== Mus musculus Nrip1 – Nuclear receptor-interacting protein 1 ==

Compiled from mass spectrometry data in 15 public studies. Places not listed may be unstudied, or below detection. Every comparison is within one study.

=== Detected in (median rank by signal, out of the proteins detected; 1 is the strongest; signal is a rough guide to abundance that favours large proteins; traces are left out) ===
heart infarct border zone — no. 1100 of 2900 (1 study)
Hepa 1-6 cells — no. 2200 of 7800 (1 study)
adipose tissue — no. 2800 of 6500 (1 study)
retina — no. 3400 of 5800 (1 study)
hepatoma cells — no. 4900 of 8600 (1 study)
brain — no. 4600 of 6600 (1 study)

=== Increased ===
GATA-2 -77 enhancer mutant vs wild type [FACS-sorted blood progenitor cells from mice]: 2× (n=3)
wild-type Citrobacter rodentium infection vs uninfected [intestinal epithelial cells isolated from the colon of mice]: 1.4× (n=2)

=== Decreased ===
6-AN/Cys@ZIF-8 (24 h) vs untreated [mouse Hepa1-6 hepatoma cells]: 1.7× (n=4)

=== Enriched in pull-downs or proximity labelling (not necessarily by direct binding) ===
BirA*-LSD1 pull-down vs BirA*-NLS, before retinoic acid [streptavidin pull-downs from mouse embryonic stem cells stably expressing BirA* fusion proteins]: 14× (n=4)
BirA*-LSD1 pull-down vs BirA*-NLS, retinoic acid for 24 h [streptavidin pull-downs from mouse embryonic stem cells stably expressing BirA* fusion proteins]: 11× (n=4)
BirA*-LSD1 pull-down vs BirA*-NLS, retinoic acid for 66 h [streptavidin pull-downs from mouse embryonic stem cells stably expressing BirA* fusion proteins]: 22× (n=4)

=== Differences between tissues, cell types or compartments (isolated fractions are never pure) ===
lung vs liver, ZT10 [Mus musculus nuclear extract]: 17× higher (n=3)

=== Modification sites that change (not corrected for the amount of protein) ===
S357 phosphorylation (Q8CBD1): TNF vs untreated, both insulin-stimulated [mouse 3T3-L1 adipocytes differentiated in culture]: 9× higher (n=4)
S519 phosphorylation (Q8CBD1): dexamethasone vs untreated, both insulin-stimulated [mouse 3T3-L1 adipocytes differentiated in culture]: 1.8× higher (n=4)
S519 phosphorylation (Q8CBD1): dexamethasone vs untreated, both unstimulated [mouse 3T3-L1 adipocytes differentiated in culture]: 2.3× higher (n=4)
S519 phosphorylation (Q8CBD1): pilocarpine-induced status epilepticus vs mock treatment, both 4 h after, diazepam given to both [hippocampus of adult male C57BL/6N mice]: 1.3× lower (n=4)
S531 phosphorylation (Q8CBD1): chronic insulin vs untreated, both insulin-stimulated [mouse 3T3-L1 adipocytes differentiated in culture]: 2.1× lower (n=4)
S531 phosphorylation (Q8CBD1): dexamethasone vs untreated, both insulin-stimulated [mouse 3T3-L1 adipocytes differentiated in culture]: 2.3× higher (n=4)
S531 phosphorylation (Q8CBD1): TNF vs untreated, both insulin-stimulated [mouse 3T3-L1 adipocytes differentiated in culture]: 2.1× lower (n=4)
S531 phosphorylation (Q8CBD1): dexamethasone vs untreated, both unstimulated [mouse 3T3-L1 adipocytes differentiated in culture]: 2.6× higher (n=4)
S531 phosphorylation (Q8CBD1): TNF vs untreated, both unstimulated [mouse 3T3-L1 adipocytes differentiated in culture]: 1.9× lower (n=4)
S543 phosphorylation (Q8CBD1): chronic insulin vs untreated, both insulin-stimulated [mouse 3T3-L1 adipocytes differentiated in culture]: 3.4× lower (n=4)
S543 phosphorylation (Q8CBD1): dexamethasone vs untreated, both insulin-stimulated [mouse 3T3-L1 adipocytes differentiated in culture]: 2.5× higher (n=4)
S543 phosphorylation (Q8CBD1): TNF vs untreated, both insulin-stimulated [mouse 3T3-L1 adipocytes differentiated in culture]: 5.3× lower (n=4)
S543 phosphorylation (Q8CBD1): dexamethasone vs untreated, both unstimulated [mouse 3T3-L1 adipocytes differentiated in culture]: 2.6× higher (n=4)
S672 phosphorylation (Q8CBD1): chronic insulin vs untreated, both insulin-stimulated [mouse 3T3-L1 adipocytes differentiated in culture]: 2.3× lower (n=4)
S672 phosphorylation (Q8CBD1): dexamethasone vs untreated, both insulin-stimulated [mouse 3T3-L1 adipocytes differentiated in culture]: 2.1× higher (n=4)
S672 phosphorylation (Q8CBD1): TNF vs untreated, both insulin-stimulated [mouse 3T3-L1 adipocytes differentiated in culture]: 2.2× lower (n=4)
S672 phosphorylation (Q8CBD1): dexamethasone vs untreated, both unstimulated [mouse 3T3-L1 adipocytes differentiated in culture]: 2.7× higher (n=4)
S672 phosphorylation (Q8CBD1): TNF vs untreated, both unstimulated [mouse 3T3-L1 adipocytes differentiated in culture]: 2.2× lower (n=4)
S799 phosphorylation (Q8CBD1): insulin (100 nM, 10 min) vs no insulin, in control cells [mouse 3T3-L1 adipocytes differentiated in culture]: 3.3× lower (n=6)
S799 phosphorylation (Q8CBD1): insulin (100 nM, 10 min) vs no insulin, in dexamethasone-treated cells [mouse 3T3-L1 adipocytes differentiated in culture]: 2.7× lower (n=4)
S799 phosphorylation (Q8CBD1): insulin (100 nM, 10 min) vs no insulin, in TNF-treated cells [mouse 3T3-L1 adipocytes differentiated in culture]: 3.2× lower (n=4)
S799 phosphorylation (Q8CBD1): insulin (100 nM, 10 min) vs no insulin, in MPQ-treated cells [mouse 3T3-L1 adipocytes differentiated in culture]: 2.8× lower (n=4); this study has 4 more such comparisons
S804 phosphorylation (Q8CBD1): LY2090314 (100 nM, 20 min) vs DMSO [mouse 3T3-L1 adipocytes differentiated in culture]: quantified only in DMSO control (n=4)
S804 phosphorylation (Q8CBD1): insulin (100 nM, 10 min) vs no insulin, in control cells [mouse 3T3-L1 adipocytes differentiated in culture]: 2.9× lower (n=6)
S804 phosphorylation (Q8CBD1): insulin (100 nM, 10 min) vs no insulin, in MPQ-treated cells [mouse 3T3-L1 adipocytes differentiated in culture]: 3.1× lower (n=4)
S804 phosphorylation (Q8CBD1): dexamethasone vs untreated, both insulin-stimulated [mouse 3T3-L1 adipocytes differentiated in culture]: 2.6× higher (n=4); this study has 3 more such comparisons
S808 phosphorylation (Q8CBD1): insulin (100 nM, 10 min) vs no insulin, in control cells [mouse 3T3-L1 adipocytes differentiated in culture]: 3× higher (n=6)
S808 phosphorylation (Q8CBD1): insulin (100 nM, 10 min) vs no insulin, in dexamethasone-treated cells [mouse 3T3-L1 adipocytes differentiated in culture]: 2.1× higher (n=4)
S808 phosphorylation (Q8CBD1): insulin (100 nM, 10 min) vs no insulin, in TNF-treated cells [mouse 3T3-L1 adipocytes differentiated in culture]: 2.6× higher (n=4)
S808 phosphorylation (Q8CBD1): insulin (100 nM, 10 min) vs no insulin, in MPQ-treated cells [mouse 3T3-L1 adipocytes differentiated in culture]: 3.3× higher (n=4); this study has 6 more such comparisons
S808 phosphorylation (Q8CBD1): ruxolitinib and EPO vs EPO alone, wild-type JAK2 [mouse Ba/F3 pro-B cells expressing JAK2]: 2.2× lower (n=4)
S808 phosphorylation (Q8CBD1): quizartinib (24 h) vs untreated [mouse Ba/F3 cells expressing FLT3-ITD with the insertion in the juxtamembrane domain]: 1.7× lower (n=4)
S808 phosphorylation (Q8CBD1): HBSS starvation (1 h) vs fed DMEM, in ULK1-re-expressing cells [ULK1/ULK2 double knockout mouse embryonic fibroblasts]: 2.2× lower (n=5)
Y535 phosphorylation (Q8CBD1): chronic insulin vs untreated, both insulin-stimulated [mouse 3T3-L1 adipocytes differentiated in culture]: 2.8× lower (n=4)
Y535 phosphorylation (Q8CBD1): dexamethasone vs untreated, both insulin-stimulated [mouse 3T3-L1 adipocytes differentiated in culture]: 2× higher (n=4)